## Proteins in dog duodenal mucus [1-415 of 3324]

Mucus was scraped from the duodenal lining of research-colony and privately owned dogs after euthanasia. The research-colony tissue was kept on ice in buffer for several hours before collection. Scraping gathers the secreted mucus gel along with shed epithelial cells, so the sample contains many intracellular proteins as well as secreted ones.

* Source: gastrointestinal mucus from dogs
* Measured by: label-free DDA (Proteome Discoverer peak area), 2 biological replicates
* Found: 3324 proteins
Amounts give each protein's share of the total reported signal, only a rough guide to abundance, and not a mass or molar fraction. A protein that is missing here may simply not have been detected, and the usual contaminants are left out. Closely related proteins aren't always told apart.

rank	gene_or_accession	protein_id	name	abundance (%)
1	ACTG1	Z4YHI2	Uncharacterized protein	2.5
2	QDPR	J9NWY1	Quinoid dihydropteridine reductase	2.5
3	FABP1	F1P9C9	FABP domain-containing protein	2
4	ACTA2	A0A5F4DDV9	Actin alpha 2, smooth muscle	2
5	AFP	F2Z4Q6	Serum albumin	1.8
6	LOC609402	A0A5F4C1A2	Uncharacterized protein	1.5
7	ACTBL2	A0A5F4D8U5	Actin beta like 2	1.4
8	A0A5F4BU46	A0A5F4BU46	Histone H2B	1.2
9	LOC474938	F1PPT0	Uncharacterized protein	1.1
10	H2BC13	H9GWB1	Histone H2B	1.1
11	ABCF2	E2RLB4	Histone H2B	1
12	H4C7	L7N0L3	Histone H4	0.81
13	F1PRB0	F1PRB0	IF rod domain-containing protein	0.79
14	ANPEP	A0A5F4CIA0	Aminopeptidase	0.74
15	CFL1	F1PQN5	Cofilin 1	0.65
16	ATP5F1B	A0A5F4DJV1	ATP synthase subunit beta	0.64
17	J9P9J6	J9P9J6	Uncharacterized protein	0.63
18	RPS27A	F1PEZ4	Ubiquitin-like domain-containing protein	0.62
19	MDH2	F1PYG8	Malate dehydrogenase	0.61
20	PPIE	A0A5F4C7Q6	Peptidyl-prolyl cis-trans isomerase E	0.6
21	A0A5F4C4W3	A0A5F4C4W3	Uncharacterized protein	0.58
22	HSPA8	E2R0T6	Heat shock protein family A (Hsp70) member 8	0.58
23	CLCA1	E2RBA5	Chloride channel accessory 1	0.57
24	LGALS2	A0A5F4BRP7	Galectin	0.57
25	RBP2	E2R639	Retinol binding protein 2	0.57
26	P4HB	F1PL97	Protein disulfide-isomerase	0.56
27	ATP5F1A	A0A5F4CYA3	ATP synthase subunit alpha	0.55
28	PNP	A0A5F4DDK9	Purine nucleoside phosphorylase	0.54
29	HSPA2	E2QX84	Heat shock protein family A (Hsp70) member 2	0.54
30	GSTP1	F1Q0J0	Uncharacterized protein	0.54
31	CNDP2	E2R134	Carnosine dipeptidase 2	0.53
32	VIL1	E2RPX1	Villin 1	0.52
33	LOC100855540	J9NXL3	Uncharacterized protein	0.5
34	H2AC18	J9P0L5	Histone H2A	0.5
35	F1PK62	F1PK62	Peptidyl-prolyl cis-trans isomerase	0.5
36	MTTP	A0A5F4CS80	Microsomal triglyceride transfer protein	0.5
37	ALDOB	A0A5F4BTV9	Fructose-bisphosphate aldolase	0.48
38	LOC476006	A0A5F4DAC8	Uncharacterized protein	0.47
39	HSPA1L	L7N050	Heat shock protein family A (Hsp70) member 1 like	0.46
40	LOC106557476	A0A5F4CS96	Tubulin alpha chain	0.45
41	HSPA5	F1PIC7	Heat shock protein family A (Hsp70) member 5	0.45
42	A0A5F4CHX9	A0A5F4CHX9	ELFV_dehydrog domain-containing protein	0.44
43	SI	F1PFI4	Sucrase-isomaltase	0.44
44	F1PPD7	F1PPD7	Glutamate dehydrogenase	0.41
45	KRT20	E2RKR1	Keratin 20	0.4
46	ANXA13	A0A5F4BQU8	Annexin	0.4
47	APOA1	F1PDJ5	Apolipoprotein A-I	0.39
48	MDH1	E2QV08	Malate dehydrogenase	0.38
49	ALDOA	F1PBT3	Fructose-bisphosphate aldolase	0.37
50	H2AZ2	J9P3D2	Histone H2A	0.37
51	H2AX	E2RNB0	Histone H2A	0.36
52	RAB33B	F1PFR1	RAB33B, member RAS oncogene family	0.36
53	RAB30	E2RG98	RAB30, member RAS oncogene family	0.36
54	LOC477441	J9P540	Glyceraldehyde-3-phosphate dehydrogenase	0.35
55	ATP1A1	F1PBA1	Sodium/potassium-transporting ATPase subunit alpha	0.34
56	J9NWG3	J9NWG3	Histone H2B	0.34
57	PFN1	F1Q3Y0	Profilin	0.34
58	ADA	F1PKY3	Adenosine deaminase	0.34
59	MYL6	A0A5F4CXZ9	Uncharacterized protein	0.33
60	HSP90AB1	E2RLS3	Heat shock protein 90 alpha family class B member 1	0.33
61	PRDX1	A0A5F4CHG4	Peroxiredoxin	0.33
62	PAPSS2	A0A5F4C0Q2	3'-phosphoadenosine 5'-phosphosulfate synthase 2	0.31
63	J9P5N8	J9P5N8	Gp_dh_N domain-containing protein	0.31
64	ANXA2	A0A5S6D368	Annexin	0.3
65	PDIA3	E2RD86	Protein disulfide-isomerase	0.29
66	ATP1A3	F1P767	Sodium/potassium-transporting ATPase subunit alpha	0.29
67	SELENBP1	F1PNH6	Selenium binding protein 1	0.29
68	J9PAA1	J9PAA1	14_3_3 domain-containing protein	0.29
69	LOC100687054	L7N0F1	Ig-like domain-containing protein	0.28
70	CFL2	A0A5F4DJH5	Cofilin 2	0.28
71	TUBB2B	E2RFJ7	Tubulin beta chain	0.27
72	TUBB	E2QSF4	Tubulin beta chain	0.27
73	RAB4A	E2QTP7	RAB4A, member RAS oncogene family	0.27
74	J9P051	J9P051	GTP_EFTU_D3 domain-containing protein	0.27
75	PLS1	E2QWB2	Plastin 1	0.27
76	GPD1L	F1PQR9	Glycerol-3-phosphate dehydrogenase	0.27
77	TUBB4B	L7N0I7	Tubulin beta chain	0.27
78	J9P7L3	J9P7L3	Peroxiredoxin	0.27
79	TUBA4A	E2RBC3	Tubulin alpha chain	0.26
80	HIST2H2AB	F1PFZ7	Histone H2A	0.26
81	TPI1	A0A0A0MPD0	Triosephosphate isomerase	0.25
82	F1PX67	F1PX67	H15 domain-containing protein	0.25
83	LDHA	E2RA64	L-lactate dehydrogenase	0.24
84	CALR	F6UYJ9	Calreticulin	0.24
85	KRT18	E2REU6	IF rod domain-containing protein	0.24
86	F1PLM3	F1PLM3	Tubulin alpha chain	0.24
87	PPA1	F1PIJ6	Uncharacterized protein	0.24
88	HSP90B1	F1P8N6	Endoplasmin	0.23
89	PGK1	E2RRC9	Phosphoglycerate kinase	0.23
90	EZR	E2RSI6	FERM domain-containing protein	0.23
91	CALM3	A0A5F4CFH9	Calmodulin	0.23
92	PIGR	F6Y6T8	Uncharacterized protein	0.23
93	HSP90AA1	F1PGY1	Heat shock protein 90 alpha family class A member 1	0.23
94	J9NWJ5	J9NWJ5	Thioredoxin	0.23
95	PDE5A	A0A5F4DCC4	Phosphodiesterase	0.22
96	TCF25	A0A5F4CUX0	Transcription factor 25	0.22
97	RAB1A	A0A5F4CTM7	Ras-related protein Rab-1A	0.22
98	TUBB4A	E2RFV2	Tubulin beta chain	0.22
99	E2RH46	E2RH46	Uncharacterized protein	0.21
100	PLS3	F6V234	Plastin 3	0.21
101	LAP3	A0A5F4C1A4	Leucine aminopeptidase 3	0.21
102	A0A5F4D0Q5	A0A5F4D0Q5	Gp_dh_N domain-containing protein	0.21
103	ADH4	J9P795	Alcohol dehydrogenase 4 (class II), pi polypeptide	0.2
104	LOC106560188	J9NW97	Gp_dh_N domain-containing protein	0.2
105	ATP1A4	A0A5F4CDU7	Sodium/potassium-transporting ATPase subunit alpha	0.2
106	A0A5F4BVD1	A0A5F4BVD1	Uncharacterized protein	0.2
107	PKM	A0A5F4CM27	Pyruvate kinase	0.2
108	CDH17	F1PK94	Cadherin 17	0.2
109	G1K268	G1K268	Uncharacterized protein	0.2
110	YWHAB	F1PKW7	Tyrosine 3-monooxygenase/tryptophan 5-monooxygenase activation protein beta	0.19
111	LOC487375	E2RJ31	Elongation factor 1-alpha	0.19
112	LRPAP1	F1PAG7	LDL receptor related protein associated protein 1	0.19
113	XPNPEP1	F1PQF1	X-prolyl aminopeptidase 1	0.19
114	ACTN4	A0A5F4C3X9	Actinin alpha 4	0.19
115	ALDH1A1	E2RMX7	Aldedh domain-containing protein	0.19
116	J9NYH5	J9NYH5	Uncharacterized protein	0.19
117	MYH9	F1P9J3	Myosin-9	0.19
118	CKB	A0A5F4CWJ7	Creatine kinase B-type	0.19
119	PYCARD	E2RQ18	PYD and CARD domain containing	0.19
120	COX4I1	E2QUA8	Cytochrome c oxidase subunit 4I1	0.18
121	YWHAE	J9P9V0	Tyrosine 3-monooxygenase/tryptophan 5-monooxygenase activation protein epsilon	0.18
122	ARHGDIA	A0A5F4DJ85	Rho GDP dissociation inhibitor alpha	0.18
123	L7N0F2	L7N0F2	Ig-like domain-containing protein	0.18
124	LCP1	E2QWN7	Lymphocyte cytosolic protein 1	0.18
125	RAB35	E2RLP0	RAB35, member RAS oncogene family	0.18
126	RAB3C	E2QSW2	RAB3C, member RAS oncogene family	0.18
127	RAB10	F2Z4P9	Ras-related protein Rab-10	0.18
128	LMNA	F1PBJ3	Uncharacterized protein	0.18
129	A0A5F4BYJ5	A0A5F4BYJ5	Uncharacterized protein	0.17
130	ACO2	A0A5F4CTB4	Aconitate hydratase, mitochondrial	0.17
131	SLC25A5	F1PRL5	Solute carrier family 25 member 5	0.17
132	MYL12B	A0A5F4BRC9	Uncharacterized protein	0.17
133	ACSL5	F1Q0U3	Acyl-CoA synthetase long chain family member 5	0.17
134	SLC25A6	F1Q1J6	Solute carrier family 25 member 6	0.17
135	E2QZT7	E2QZT7	14_3_3 domain-containing protein	0.17
136	EPCAM	F1Q1M9	Epithelial cell adhesion molecule	0.17
137	TUBB6	E2QYC2	Tubulin beta chain	0.17
138	COX5B	A0A5F4BYS0	Cytochrome c oxidase subunit 5B	0.16
139	JCHAIN	A0A5F4D9G5	Joining chain of multimeric IgA and IgM	0.16
140	DLA88	L7N049	Ig-like domain-containing protein	0.16
141	J9NU04	J9NU04	Elongation factor 1-alpha	0.16
142	J9NZ09	J9NZ09	Tr-type G domain-containing protein	0.16
143	TPM3	A0A5F4CSK0	Tropomyosin 3	0.16
144	YWHAQ	A0A5F4CT62	14_3_3 domain-containing protein	0.16
145	S100G	J9NS12	Protein S100	0.16
146	MME	J9NRW1	Uncharacterized protein	0.15
147	SQOR	E2QTQ8	Pyr_redox_2 domain-containing protein	0.15
148	AKR1E2	J9NSI8	Aldo-keto reductase family 1 member E2	0.15
149	LTA4H	F6Y290	Leukotriene A(4) hydrolase	0.15
150	HADHB	J9NZC6	Uncharacterized protein	0.15
151	PGAM1	E2RT65	Phosphoglycerate mutase	0.15
152	COX5A	F1P6A4	Cytochrome c oxidase subunit 5A, mitochondrial	0.15
153	MAOA	A0A5S6CV06	Amine oxidase	0.15
154	A0A5F4D839	A0A5F4D839	Gp_dh_N domain-containing protein	0.15
155	IDH1	F1PZA1	Isocitrate dehydrogenase	0.15
156	LGALS4	A0A5F4BSC2	Galectin	0.14
157	MYH14	J9NU82	Myosin heavy chain 14	0.14
158	DPP4	F1PP08	Dipeptidyl peptidase 4	0.14
159	CAP1	E2QZ50	Adenylyl cyclase-associated protein	0.14
160	HADHA	F1PIP0	Hydroxyacyl-CoA dehydrogenase trifunctional multienzyme complex subunit alpha	0.14
161	CKMT1A	E2RAF1	Uncharacterized protein	0.14
162	A0A5F4D567	A0A5F4D567	Uncharacterized protein	0.14
163	CSNK1G1	F1PLV2	Peptidyl-prolyl cis-trans isomerase	0.14
164	RAB8B	E2RRT3	RAB8B, member RAS oncogene family	0.14
165	TKT	A0A5F4BUZ8	Transketolase	0.14
166	TF	J9P430	Transferrin	0.14
167	GDA	A0A5F4CSH3	Guanine deaminase	0.14
168	RAB14	E2R0K4	RAB14, member RAS oncogene family	0.13
169	MYL9	F1P634	Myosin light chain 9	0.13
170	BPNT1	J9P1R5	3'(2'), 5'-bisphosphate nucleotidase 1	0.13
171	HSPD1	E2QUU5	60 kDa heat shock protein, mitochondrial	0.13
172	ARF3	A0A5F4CUV9	Uncharacterized protein	0.13
173	FBP1	E2RAN6	Fructose-bisphosphatase 1	0.13
174	MEP1A	F1PUY6	Meprin A subunit	0.13
175	YWHAH	J9P6N4	Tyrosine 3-monooxygenase/tryptophan 5-monooxygenase activation protein eta	0.13
176	TKFC	F1Q0K5	Triokinase and FMN cyclase	0.13
177	HNRNPA2B1	F1Q1K6	Heterogeneous nuclear ribonucleoprotein A2/B1	0.13
178	LCT	A0A5F4C816	Lactase	0.13
179	TRAP1	F1PXQ9	TNF receptor associated protein 1	0.13
180	J9P549	J9P549	Uncharacterized protein	0.12
181	A0A5F4C6Z8	A0A5F4C6Z8	Ribos_L4_asso_C domain-containing protein	0.12
182	VDAC2	A0A5F4D804	Voltage dependent anion channel 2	0.12
183	RAB43	E2RP90	RAB43, member RAS oncogene family	0.12
184	LOC100856515	E2RHR8	PKS_ER domain-containing protein	0.12
185	MYO1A	J9NU17	Myosin IA	0.12
186	MYH11	A0A5F4CI68	Myosin heavy chain 11	0.12
187	RAB3D	E2RHH4	RAB3D, member RAS oncogene family	0.12
188	IGHM	J9NVC6	Immunoglobulin heavy constant mu	0.12
189	CLTC	A0A5F4D6L0	Clathrin heavy chain	0.12
190	YWHAG	J9NRH5	Tyrosine 3-monooxygenase/tryptophan 5-monooxygenase activation protein gamma	0.12
191	DLST	A0A5F4CMG0	Dihydrolipoamide S-succinyltransferase	0.12
192	UQCRC2	A0A5F4BZF0	Ubiquinol-cytochrome c reductase core protein 2	0.12
193	ALPI	F1PXM3	Alkaline phosphatase	0.11
194	ATP1B1	J9P7J0	Sodium/potassium-transporting ATPase subunit beta	0.11
195	A0A5F4DI44	A0A5F4DI44	Gp_dh_N domain-containing protein	0.11
196	MSN	A0A5F4CD75	Moesin	0.11
197	RDX	A0A5F4DF75	Radixin	0.11
198	TPM1	F1P916	Tropomyosin 1	0.11
199	TAGLN2	F1P6P2	Transgelin	0.11
200	SLC3A2	F1PRC5	Aamy domain-containing protein	0.11
201	RPS8	E2RFR0	40S ribosomal protein S8	0.11
202	GSTO1	A0A5F4D6J5	Glutathione S-transferase omega 1	0.11
203	AGR2	F1PUR5	Anterior gradient 2, protein disulphide isomerase family member	0.11
204	LOC480491	E2RH37	GTP:AMP phosphotransferase AK3, mitochondrial	0.11
205	ME2	E2R4S5	Malic enzyme	0.11
206	ZG16	E2RS34	Zymogen granule protein 16	0.11
207	SLC9A3R1	A0A5F4CQH1	Na(+)/H(+) exchange regulatory cofactor NHE-RF	0.11
208	ACTN1	A0A5F4CAZ5	Actinin alpha 1	0.11
209	RPSA	J9JHJ2	40S ribosomal protein SA	0.11
210	TPM4	A0A5F4CNJ2	Tropomyosin 4	0.1
211	XDH	J9JHQ2	Xanthine dehydrogenase	0.1
212	TOM1L1	A0A5F4C8L5	Target of myb1 like 1 membrane trafficking protein	0.1
213	ANXA4	A0A5F4CZ54	Annexin	0.1
214	RPL7	F1Q0Z2	Uncharacterized protein	0.1
215	ENPEP	F6XRM5	Aminopeptidase	0.099
216	RPL22	A0A5F4C6J8	Ribosomal protein L22	0.098
217	PRDX2	F1PCG4	Peroxiredoxin	0.097
218	A0A5F4CTJ2	A0A5F4CTJ2	L-lactate dehydrogenase	0.097
219	RPS26	A0A5F4CP77	40S ribosomal protein S26	0.097
220	CS	F1PV92	Citrate synthase	0.096
221	HSPA9	A0A5F4CGJ7	Stress-70 protein, mitochondrial	0.094
222	F2Z4N1	F2Z4N1	Uncharacterized protein	0.094
223	ACTN2	A0A5F4C9J5	Actinin alpha 2	0.094
224	EEF2	F6XRY2	Eukaryotic translation elongation factor 2	0.093
225	CANX	J9PAB2	Calnexin	0.093
226	DNPEP	A0A5F4D8D4	Aspartyl aminopeptidase	0.092
227	VDAC1	F1PRZ1	Voltage dependent anion channel 1	0.092
228	ARF4	A0A5F4CC82	ADP ribosylation factor 4	0.091
229	PRDX4	A0A5F4CSM5	Peroxiredoxin	0.09
230	ACADVL	A0A5F4C1D1	Acyl-CoA dehydrogenase very long chain	0.088
231	DBI	F1PAC7	Acyl-CoA-binding protein	0.088
232	CLIC1	F1PKI4	Chloride intracellular channel protein	0.087
233	RPL27A	E2RI34	Ribosomal_L18e/L15P domain-containing protein	0.087
234	TPM2	A0A5F4C0D7	Tropomyosin 2	0.087
235	MAOB	A0A5F4DDG0	Amine oxidase	0.087
236	ABHD14B	E2RLZ9	Abhydrolase domain containing 14B	0.087
237	SLC25A3	J9P022	Uncharacterized protein	0.086
238	HPGD	E2QX67	15-hydroxyprostaglandin dehydrogenase	0.086
239	UQCRC1	E2RSI5	Ubiquinol-cytochrome c reductase core protein 1	0.086
240	SULT1D1	F1Q1W3	Sulfotransferase	0.086
241	HMGB1	J9P699	High mobility group protein B1	0.085
242	LOC608760	A0A5S6DGN0	UDPGT domain-containing protein	0.085
243	A0A5F4CY61	A0A5F4CY61	Uncharacterized protein	0.084
244	LOC475937	H9GW87	Transaldolase	0.084
245	HNRNPAB	F1PA19	Heterogeneous nuclear ribonucleoprotein A/B	0.084
246	E2R4C5	E2R4C5	Uncharacterized protein	0.084
247	A0A5F4D5V0	A0A5F4D5V0	Uncharacterized protein	0.083
248	CYB5A	A0A5F4CJP9	Cytochrome b5 heme-binding domain-containing protein	0.083
249	RPL18	A0A5F4BYF5	Ribosomal protein L18	0.083
250	HNRNPK	E2RA50	Heterogeneous nuclear ribonucleoprotein K	0.083
251	MYH10	A0A5F4CVC1	Myosin heavy chain 10	0.082
252	RPS20	J9P9Z7	Ribosomal_S10 domain-containing protein	0.082
253	A0A5F4CKM6	A0A5F4CKM6	Uncharacterized protein	0.082
254	SLC25A4	F6X895	Solute carrier family 25 member 4	0.081
255	ATP4A	F1PRH6	Sodium/potassium-transporting ATPase subunit alpha	0.081
256	LOC106558887	E2QZG2	Ribosomal_L23eN domain-containing protein	0.08
257	PEBP1	A0A5F4DJ82	Phosphatidylethanolamine-binding protein 1	0.08
258	ETFA	A0A5F4CH61	Electron transfer flavoprotein subunit alpha	0.08
259	RPL8	E2RIA8	Ribosomal protein L8	0.079
260	E2RHH8	E2RHH8	ATP synthase subunit d, mitochondrial	0.079
261	HADH	A0A5F4CVN2	Hydroxyacyl-CoA dehydrogenase	0.078
262	GDI2	F1P8L7	Rab GDP dissociation inhibitor	0.078
263	PDIA6	A0A5F4DEW6	Protein disulfide isomerase family A member 6	0.078
264	RPL7A	F2Z4P2	60S ribosomal protein L7a	0.077
265	AVIL	F1PBL8	Advillin	0.077
266	AHCY	E2QXS7	Adenosylhomocysteinase	0.076
267	TSPAN8	E2QSC8	Tetraspanin	0.076
268	GNG12	J9P702	Guanine nucleotide-binding protein subunit gamma	0.075
269	RPL11	E2R9G7	Ribosomal protein L11	0.075
270	HNRNPA1	A0A5F4BPV2	Uncharacterized protein	0.075
271	H9GWA3	H9GWA3	Uncharacterized protein	0.075
272	UGT1A6	A0A5F4DF99	UDPGT domain-containing protein	0.074
273	PCK1	F1PAM0	Phosphoenolpyruvate carboxykinase 1	0.074
274	NASP	F1PLT4	Nuclear autoantigenic sperm protein	0.074
275	OGDH	H9GW68	Transket_pyr domain-containing protein	0.073
276	MGAM	E2RT38	Maltase-glucoamylase	0.073
277	EEF1G	E2R574	Uncharacterized protein	0.073
278	ENO3	E2R5B2	Enolase 3	0.072
279	VCP	E2RLQ9	Valosin containing protein	0.071
280	ENO2	A0A5F4CBV7	Enolase 2	0.071
281	ACTR2	E2QXY7	Actin-related protein 2	0.071
282	A0A5F4BSL9	A0A5F4BSL9	Uncharacterized protein	0.07
283	A0A5F4D6N0	A0A5F4D6N0	IF rod domain-containing protein	0.07
284	A0A5F4D296	A0A5F4D296	Uncharacterized protein	0.07
285	TFPT	E2R8R8	TCF3 fusion partner	0.069
286	PSME1	F6UY11	Proteasome activator subunit 1	0.069
287	S100A10	E2RGM0	S_100 domain-containing protein	0.067
288	ATP1B3	F1Q0S2	Sodium/potassium-transporting ATPase subunit beta	0.067
289	RAB7A	A0A5F4BPT0	Ras-related protein Rab-7a	0.067
290	RPS25	E2RS49	40S ribosomal protein S25	0.067
291	ATP12A	J9NZ73	Sodium/potassium-transporting ATPase subunit alpha	0.066
292	A0A5F4DB33	A0A5F4DB33	Uncharacterized protein	0.066
293	HNRNPD	A0A5F4CI27	Heterogeneous nuclear ribonucleoprotein D	0.066
294	CORO1B	E2R7N5	Coronin	0.065
295	J9JHW4	J9JHW4	Proteasome endopeptidase complex	0.065
296	SENP3	F1P895	Uncharacterized protein	0.064
297	HNRNPL	E2R944	Heterogeneous nuclear ribonucleoprotein L	0.064
298	PEPD	F1PNS6	Peptidase D	0.064
299	GDI1	F1PWQ0	Rab GDP dissociation inhibitor	0.064
300	RPS4X	F2Z4Q1	40S ribosomal protein S4	0.064
301	CAPZB	F1PQS3	F-actin-capping protein subunit beta	0.063
302	A0A5F4C461	A0A5F4C461	S5 DRBM domain-containing protein	0.063
303	CLTCL1	F1PGV0	Clathrin heavy chain	0.062
304	HNRNPH1	A0A5F4CPP9	Heterogeneous nuclear ribonucleoprotein H1	0.062
305	SUCLG2	A0A5F4CSK7	Succinate--CoA ligase	0.062
306	RPL9	E2R149	Ribosomal protein L9	0.062
307	GKN1	A0A5F4CCQ6	Gastrokine 1	0.062
308	A0A5F4CVW0	A0A5F4CVW0	OxoGdeHyase_C domain-containing protein	0.062
309	MYO1B	A0A5F4DFU7	Myosin IB	0.062
310	EIF4A2	E2R3J1	Eukaryotic translation initiation factor 4A2	0.061
311	MEP1B	E2RLX9	Meprin A subunit	0.061
312	ARF5	E2RDJ2	ADP ribosylation factor 5	0.061
313	SLC6A19	E2RIQ1	Transporter	0.061
314	ARPC4	A0A5F4BQI1	Actin-related protein 2/3 complex subunit 4	0.06
315	SH3BGRL3	A0A5F4CAM8	SH3 domain binding glutamate rich protein like 3	0.06
316	PDIA4	E2R7L1	Protein disulfide-isomerase A4	0.059
317	ACTR3	F1P679	Actin related protein 3	0.059
318	MAPKAPK5	F1PBJ8	MAPK activated protein kinase 5	0.058
319	CLIC5	A0A5F4D791	Chloride intracellular channel protein	0.058
320	SERPINB6	J9NZ77	Serpin family B member 6	0.058
321	XPNPEP2	E2QUV2	X-prolyl aminopeptidase 2	0.058
322	LOC102151342	E2RIT4	ATP synthase subunit d, mitochondrial	0.058
323	IQGAP1	F1PJ65	IQ motif containing GTPase activating protein 1	0.058
324	A0A5F4C4I9	A0A5F4C4I9	Uncharacterized protein	0.057
325	PKLR	H9KUV7	Pyruvate kinase	0.057
326	PSMA7	F1PUB5	Proteasome endopeptidase complex	0.057
327	A0A5F4CUF9	A0A5F4CUF9	Succinate dehydrogenase [ubiquinone] iron-sulfur subunit, mitochondrial	0.057
328	PSME2	F1PD77	Proteasome activator subunit 2	0.057
329	ACTN3	E2RIM9	Actinin alpha 3	0.057
330	RACK1	F1PLR0	Receptor for activated C kinase 1	0.056
331	COQ10B	E2QUS9	Coenzyme Q10B	0.056
332	RPL27	F2Z4N3	60S ribosomal protein L27	0.056
333	RPS7	E2R8A8	40S ribosomal protein S7	0.056
334	SRSF7	A0A5F4BP17	Serine and arginine rich splicing factor 7	0.055
335	TUFM	E2RSU3	Elongation factor Tu	0.055
336	E2RLZ4	E2RLZ4	60S acidic ribosomal protein P0	0.054
337	UBA1	E2RGH5	Ubiquitin like modifier activating enzyme 1	0.054
338	HNRNPF	E2RB90	Heterogeneous nuclear ribonucleoprotein F	0.054
339	FH	E2RGR9	Fumarate hydratase	0.054
340	GOT1	A0A0B4J195	Aspartate aminotransferase	0.054
341	RPL6	F1Q424	60S ribosomal protein L6	0.054
342	RPLP2	E2R9Y9	Uncharacterized protein	0.053
343	UQCRH	E2RR27	Cytochrome b-c1 complex subunit 6	0.053
344	FLNB	E2R0F2	Filamin B	0.053
345	PRDX6	F1PC59	Peroxiredoxin	0.053
346	IDH2	F1PAM3	Isocitrate dehydrogenase	0.053
347	UQCR10	E2RTH5	Ubiquinol-cytochrome c reductase, complex III subunit X	0.053
348	WDR1	A0A5F4DCJ3	WD repeat domain 1	0.052
349	CDC123	J9P9A8	Cell division cycle 123	0.052
350	ARPC5	E2RD65	Actin-related protein 2/3 complex subunit 5	0.052
351	C1QBP	F1PR95	Complement C1q binding protein	0.052
352	MUC13	A0A5F4D2W8	Mucin 13, cell surface associated	0.051
353	RPLP0	F1PUX4	60S acidic ribosomal protein P0	0.051
354	ARPC2	F1PAG6	Arp2/3 complex 34 kDa subunit	0.051
355	KRT42	E2R7W6	IF rod domain-containing protein	0.051
356	TUBAL3	F1P7S1	Tubulin alpha chain	0.051
357	EEF1B2	J9NXC6	Eukaryotic translation elongation factor 1 beta 2	0.05
358	ABAT	A0A5F4CN47	4-aminobutyrate aminotransferase	0.05
359	PSMA1	A0A5F4CZY7	Proteasome subunit alpha type	0.05
360	B2M	A0A5F4C7P9	Beta-2-microglobulin	0.05
361	PDZK1	F6XTW7	Uncharacterized protein	0.05
362	GPI	A0A5F4CN31	Glucose-6-phosphate isomerase	0.05
363	NDUFA4	A0A5F4C9C9	Uncharacterized protein	0.05
364	KRT222	J9JHV3	IF rod domain-containing protein	0.049
365	J9NV90	J9NV90	Pyruvate kinase	0.049
366	ALDH1A3	E2R543	Aldehyde dehydrogenase 1 family member A3	0.049
367	ALDH1B1	E2RHQ0	Aldehyde dehydrogenase 1 family member B1	0.049
368	CNDP1	A0A5F4D5F6	Carnosine dipeptidase 1	0.049
369	ATP5O	J9P621	Mitochondrial ATP synthase subunit OSCP subunit	0.049
370	A0A5F4C2K9	A0A5F4C2K9	Rab GDP dissociation inhibitor	0.049
371	RAN	F1PR82	GTP-binding nuclear protein Ran	0.049
372	CD79A	J9P425	Uncharacterized protein	0.048
373	A0A5F4CSF0	A0A5F4CSF0	Ig-like domain-containing protein	0.048
374	HNRNPU	F1Q3W0	Heterogeneous nuclear ribonucleoprotein U	0.048
375	RPL13	E2R4F5	60S ribosomal protein L13	0.048
376	EFHD1	J9NW26	EF-hand domain family member D1	0.048
377	ATP5PB	E2QW06	ATP synthase peripheral stalk-membrane subunit b	0.048
378	SDHA	F1Q1X9	Succinate dehydrogenase [ubiquinone] flavoprotein subunit, mitochondrial	0.047
379	ATP2A2	A0A5F4DFF0	Calcium-transporting ATPase	0.047
380	CAT	A0A5S6CLE1	Catalase	0.047
381	ECHS1	F1PAZ6	Enoyl-CoA hydratase, short chain 1	0.047
382	SERPINB1	E2RKJ6	Serpin family B member 1	0.047
383	LOC479912	F1Q3C4	Uncharacterized protein	0.047
384	CD36	A0A5F4BPP9	CD36 molecule	0.047
385	AHSG	E2QUV3	Alpha 2-HS glycoprotein	0.047
386	ALDOC	F1PL63	Fructose-bisphosphate aldolase	0.047
387	NDUFS3	A0A5F4CHY4	NADH:ubiquinone oxidoreductase core subunit S3	0.047
388	AK2	E2RE39	Adenylate kinase 2, mitochondrial	0.047
389	NPM1	A0A5F4CDZ4	Uncharacterized protein	0.047
390	ATP5F1C	A0A5F4CTD1	ATP synthase subunit gamma	0.046
391	SRSF3	F2Z4N6	Serine and arginine rich splicing factor 3	0.046
392	GSTK1	J9NRV1	Glutathione S-transferase kappa	0.046
393	ARPC3	E2R985	Actin-related protein 2/3 complex subunit 3	0.046
394	MVP	A0A5F4CFG9	Uncharacterized protein	0.046
395	RPS6	E2RP05	40S ribosomal protein S6	0.046
396	EPPK1	A0A5F4CR76	Uncharacterized protein	0.045
397	GC	F1P841	GC vitamin D binding protein	0.045
398	YBX1	E2R1A0	Y-box binding protein 1	0.045
399	PGM2	E2QV12	Phosphoglucomutase 2	0.045
400	MPP1	F1PFU5	55 kDa erythrocyte membrane protein	0.045
401	AIFM1	A0A5F4CTJ6	Apoptosis inducing factor mitochondria associated 1	0.045
402	PTBP1	J9P5T5	Polypyrimidine tract binding protein 1	0.045
403	PLEC	A0A5F4CGJ4	Plectin	0.045
404	EEF1D	A0A5F4D559	Eukaryotic translation elongation factor 1 delta	0.045
405	COTL1	J9P0X7	Coactosin like F-actin binding protein 1	0.044
406	ACADM	F1P6W6	Acyl-CoA dehydrogenase medium chain	0.044
407	HNRNPC	E2RLQ4	RRM domain-containing protein	0.043
408	ACAT1	J9JHD4	Acetyl-CoA acetyltransferase 1	0.043
409	ACSF2	F1PTR3	Acyl-CoA synthetase family member 2	0.043
410	SLC5A1	A0A5F4BNZ6	Solute carrier family 5 member 1	0.043
411	MUC5B	F1PHH5	Mucin 5B, oligomeric mucus/gel-forming	0.043
412	PTGR2	E2RPZ5	Uncharacterized protein	0.043
413	NCL	F1Q0B0	Nucleolin	0.043
414	EHHADH	E2RNS3	Enoyl-CoA hydratase and 3-hydroxyacyl CoA dehydrogenase	0.043
415	NDUFS2	F1PVM9	NADH:ubiquinone oxidoreductase core subunit S2	0.041

Absorptive enterocyte proteins rank high, including FABP1, retinol-binding protein 2, aminopeptidase N, microsomal triglyceride transfer protein and sucrase-isomaltase. Serum albumin is also prominent, which points to some plasma in the scraped material. Actins and histones near the top reflect the cellular debris that is trapped in mucus.